# Homo sapiens ANKRD22 – Ankyrin repeat domain-containing protein 22

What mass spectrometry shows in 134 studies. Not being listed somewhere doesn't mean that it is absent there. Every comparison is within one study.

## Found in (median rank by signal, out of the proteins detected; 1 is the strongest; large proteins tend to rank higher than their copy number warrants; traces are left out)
  skin organoid epidermis	no. 480 of 7100 (1 study)
  stratum corneum	no. 490 of 3500 (1 study)
  KM12 cells	no. 960 of 6700 (1 study)
  MDA-MB-415 cells	no. 760 of 4000 (1 study)
  monocyte-derived macrophages	no. 800 of 3700 (4 studies, 380 to 1200)
  intestinal organoid monolayers (Homo sapiens with microbial community)	no. 1100 of 6300 (1 study)
  MKN45 cells	no. 670 of 2400 (1 study)
  bronchial epithelial cells	no. 1200 of 3700 (1 study)
  esophageal epithelium	no. 1000 of 2500 (1 study)
  macrophages	no. 1300 of 3600 (2 studies, 1200 to 1300)
  HCC1937 cells	no. 1400 of 4100 (1 study)
  EGI-1 cells	no. 1700 of 5800 (1 study)
  sputum	no. 1000 of 2200 (2 studies, 960 to 1100)
  patient-derived tumoroids	no. 1800 of 6600 (1 study)
  gingival crevicular fluid (Homo sapiens with microbial community)	no. 1100 of 2500 (1 study)
  metastatic tumor	no. 1100 of 2100 (1 study)
  Kasumi-1 cells	no. 1600 of 4500 (1 study)
  EBC-1 cells	no. 2000 of 7100 (1 study)
  LS1034 cells	no. 2100 of 7900 (1 study)
  pancreas	no. 2000 of 6200 (1 study)
  epidermis	no. 1100 of 2100 (2 studies, 810 to 1500)
  head and neck squamous cell carcinoma tumor	no. 2400 of 9200 (1 study)
  blood neutrophils	no. 1600 of 3900 (8 studies, middle half 1000 to 1600)
  Calu-3 cells	no. 2200 of 7400 (2 studies, 1800 to 2700)
  colorectal adenoma	no. 2100 of 6300 (2 studies, 1500 to 2700)
  OE33 cells	no. 1800 of 4600 (2 studies, 1700 to 1900)
  colon organoids	no. 2300 of 7500 (1 study)
  rectal cancer	no. 1700 of 4000 (1 study)
  bile duct	no. 1800 of 4600 (1 study)
  enteroids	no. 2200 of 6300 (1 study)
  LS180 cells	no. 3000 of 11000 (1 study)
  organotypic epidermis	no. 2300 of 6700 (1 study)
  NB4 cells	no. 1800 of 3800 (1 study)
  RERF-LC-KJ cells	no. 1700 of 3300 (1 study)
  neutrophils	no. 1700 of 3100 (4 studies, 1500 to 2500)
  T47D cells	no. 1900 of 3800 (3 studies, 940 to 2400)
  MKN cells	no. 1500 of 2200 (1 study)
  Calu-3 cells (Homo sapiens with Severe acute respiratory syndrome coronavirus 2)	no. 2700 of 7400 (4 studies, 1700 to 4800)
  skin	no. 2100 of 4700 (5 studies, 730 to 3200)
  colorectal tumor	no. 2400 of 6100 (3 studies, 1600 to 2800)
  A431 cells	no. 2800 of 8000 (2 studies, 2600 to 3100)
  jejunal enteroids	no. 2700 of 6700 (1 study)
  KM12SM cells	no. 2900 of 6700 (1 study)
  RT-112 cells	no. 1800 of 2600 (1 study)
  H441 cells	no. 3100 of 7700 (2 studies, 3100 to 3200)
  lung tumor	no. 3000 of 6800 (2 studies, 2400 to 3500)
  granulosa cells	no. 2700 of 5700 (1 study)
  intestinal epithelial cell monolayers	no. 2700 of 5500 (1 study)
  OE19 cells	no. 2100 of 3200 (1 study)
  SW1463 cells	no. 3400 of 8600 (1 study)
  exocrine pancreas	no. 3000 of 6700 (1 study)
  DLD-1 cells	no. 2500 of 4600 (3 studies, 2400 to 4200)
  esophagus	no. 2900 of 5800 (3 studies, 900 to 4000)
  HT-29 cells	no. 3600 of 9100 (3 studies, 940 to 4100)
  lung adenocarcinoma cells	no. 3300 of 7100 (2 studies, 2800 to 3700)
  colorectal cancer organoids	no. 3100 of 6300 (2 studies, 2000 to 4200)
  PLB-985 cells	no. 3000 of 5900 (1 study)
  low-density neutrophils	no. 2300 of 3200 (1 study)
  liver metastasis	no. 3300 of 7000 (1 study)
  epidermis of skin equivalent	no. 2400 of 3700 (1 study)
  pleura	no. 3100 of 5500 (1 study)
  HPAF-II cells	no. 2900 of 4900 (1 study)
  transplanted colon organoids	no. 2900 of 4700 (1 study)
  SU.86.86 cells	no. 3800 of 7900 (1 study)
  urothelial tumoroids	no. 2600 of 3800 (1 study)
  LNCaP cells	no. 4000 of 8800 (1 study)
  SKM-1 cells	no. 3300 of 6000 (1 study)
  HPAC cells	no. 3500 of 6100 (1 study)
  THP-1 macrophages	no. 3100 of 4800 (2 studies, 2800 to 3400)
  PL-21 cells	no. 3400 of 5700 (1 study)
  liver	no. 3100 of 4600 (1 study)
  MM6 cells	no. 3500 of 5900 (1 study)
  KM12L4a cells	no. 3400 of 5600 (1 study)
  PC-3 cells	no. 4500 of 9000 (1 study)
  vertebra	no. 3600 of 5700 (1 study)
  colon goblet cells	no. 3900 of 6800 (1 study)
  LS174T cells	no. 3700 of 6000 (1 study)
  GP2d cells	no. 3900 of 6200 (1 study)
  Mono-Mac-6 cells	no. 3800 of 6000 (1 study)
  KM12C cells	no. 4100 of 6800 (1 study)
  HL-60 cells	no. 3700 of 5500 (2 studies, 3700 to 3800)
  pelvis	no. 3700 of 5400 (1 study)
  pancreatic tumor	no. 4600 of 8200 (2 studies)
  A549 cells	no. 4600 of 7500 (1 study)
  N/TERT-1 keratinocytes	no. 4400 of 6900 (1 study)
  microglia	no. 4500 of 7200 (1 study)
  Caco-2 cells (Homo sapiens with Severe acute respiratory syndrome coronavirus 2)	no. 4600 of 7400 (1 study)
  Caco-2 cells	no. 4600 of 7400 (1 study)
  SNU-C5 cells	no. 4900 of 8000 (1 study)
  SNU-C5 cells (Homo sapiens with Escherichia coli)	no. 5300 of 9100 (1 study)
  lung	no. 5600 of 9800 (2 studies, 4700 to 6500)
  prostate cancer cells	no. 5300 of 8400 (2 studies, 4200 to 6300)
  lymphoma cell lines	no. 5500 of 9100 (1 study)
  MDA-MB-468 cells	no. 6000 of 11000 (1 study)
  PSN1 cells	no. 6000 of 8900 (1 study)

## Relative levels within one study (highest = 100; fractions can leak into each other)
  upper aerodigestive tract cancer cell lines 100, large intestine cancer cell lines 62, prostate cancer cell lines 59, pancreas cancer cell lines 58, down to pleura cancer cell lines 15
  HCC1937 cells 100, HCC1954 cells 91, HCC70 cells 89, HCC1187 cells 68, down to BT-549 cells 29
  T47D cells 100, HCC1419 cells 48, HCC38 cells 37, HCC1143 cells 22, down to BT-20 cells 11
  HCC1937 cells 100, MDA-MB-453 cells 70, MDA-MB-468 cells 68, SUM185PE cells 52, down to BT-549 cells 16
  PLB-985 cells 100, SKM-1 cells 89, PL-21 cells 77, MM6 cells 76, down to SIG-M5 cells 15
  A431 cells 100

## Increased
  triple-negative breast tumor vs matched adjacent non-tumor tissue, in surgically resected breast tissue from patients with triple-negative breast cancer: 3.4x (n=9)
  SARS-CoV-2 infection vs mock, both vehicle-treated, in primary normal human bronchial epithelial cells (NHBE) grown in culture: 1.7x (n=6)
  colorectal cancer tumor vs adjacent normal tissue, in colon tissue from colorectal cancer patients: 1.7x (n=45)
  toxic epidermal necrolysis vs healthy skin, in pan-cytokeratin-positive keratinocytes laser-microdissected from FFPE skin biopsies of people: 2x (n=5)
  neoplastic parenchyma vs histologically healthy acinar parenchyma, in microdissected parenchymal regions of pancreas from pancreatic ductal adenocarcinoma patients: 2.6x (n=9)
  10 µM DUBTAC A1 (48 h) vs DMSO, in human Huh7 cells: 2.2x (n=3)
  day 17 of differentiation vs day 0, in human induced pluripotent stem cells differentiated into keratinocytes in culture: quantified only in Day 17 (n=5)
  IFNγ plus LPS vs IL-4 (48 h), in macrophages differentiated from human induced pluripotent stem cells: quantified only in M1 IFNγ+LPS (n=3)
  autoimmune hepatitis vs metabolic dysfunction-associated steatotic liver disease, in liver tissue of adults: 3.5x (n=15)
  compound T (48 h) vs DMSO, in human LNCaP cells: 1.9x (n=3)
  M1 polarization (LPS + IFN-gamma) vs M2 polarization (IL-4 + IL-13), in in vitro polarized macrophages derived from blood monocytes of healthy donors: 160x (n=3)
  IFN-γ (24 h) vs no IFN-γ, both with PTP4A1 siRNA, in human NCI-H1944 lung adenocarcinoma cells: 1.9x (n=3)
  IFN-γ (48 h) vs no IFN-γ, both with PTP4A1 siRNA, in human NCI-H1944 lung adenocarcinoma cells: 1.8x (n=3)
  formic acid vs water resuspension of the pellet, in proteinase K-resistant amyloid-enriched pellet from human RT4 bladder cancer cells: 7.1x (n=3)
  KSFM vs MEM culture medium in RWPE-1 cells, in human RWPE-1 benign prostate epithelial cells: 2.3x (n=3)

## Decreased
  SARS-CoV-2 infection (24 h) vs mock, in human Calu-3 cells: 1.3x (n=3)
  gefitinib-resistant HCC827/GR vs parental HCC827, in human HCC827 lung adenocarcinoma cells: quantified only in HCC827 parental (n=3)
  CB039 (24 h) vs DMSO, in human HCT-116 colon cancer cells: 1.7x (n=4)
  venetoclax-azacitidine resistant subline vs parental, in human HL-60 acute myeloid leukemia cells: 2.2x (n=4)
  passage 0 vs day 17 of differentiation, in human induced pluripotent stem cells differentiated into keratinocytes in culture: 1.8x (n=5)
  apical-out suspension culture vs Matrigel culture, both in differentiation medium for 6 days, in human jejunal enteroids derived from adult stem cells: 2.8x (n=4)
  hepatocellular carcinoma vs intrahepatic cholangiocarcinoma on normal liver, in fresh-frozen tumour tissue from patients with liver or bile duct cancers: 16x (n=6)
  10 nM R1881 vs ethanol vehicle, in human LNCaP cells grown in charcoal-stripped serum medium: 1.9x (n=3)
  M2a (M-CSF, then IL-4 and IL-13) vs M1 (GM-CSF, then LPS and IFN-γ), in primary human monocyte-derived macrophages differentiated in vitro from blood CD14+ monocytes: quantified only in M1 (n=4)
  M2c (M-CSF, then IL-10) vs M1 (GM-CSF, then LPS and IFN-γ), in primary human monocyte-derived macrophages differentiated in vitro from blood CD14+ monocytes: quantified only in M1 (n=4)
  radioresistant OE33R vs parental radiosensitive OE33P, in human OE33 oesophageal adenocarcinoma cells: 1.6x (n=4)

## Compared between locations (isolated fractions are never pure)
  immune-enriched vs tumor-enriched cellular neighborhood, in archival FFPE triple-negative breast cancer tissue, laser-microdissected cellular neighborhoods: 23x higher (n=4)
  islets vs exocrine tissue, non-pregnant, in Homo sapiens: 4.3x lower (n=6)